== Haloferax volcanii pepB2 (aminopeptidase (homolog to leucyl aminopeptidase / aminopeptidase T) [HVO_1829] ==

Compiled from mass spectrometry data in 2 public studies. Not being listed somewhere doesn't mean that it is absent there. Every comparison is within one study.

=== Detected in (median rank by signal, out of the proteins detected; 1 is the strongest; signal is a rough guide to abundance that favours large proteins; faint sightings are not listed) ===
• cultured cells — no. 910 of 2200 (1 study)

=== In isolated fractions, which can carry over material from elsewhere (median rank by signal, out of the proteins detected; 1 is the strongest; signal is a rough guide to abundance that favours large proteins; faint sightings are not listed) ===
• cultured cells, soluble fraction — no. 380 of 2200 (1 study)
• cultured cells, membranes — no. 660 of 2200 (1 study)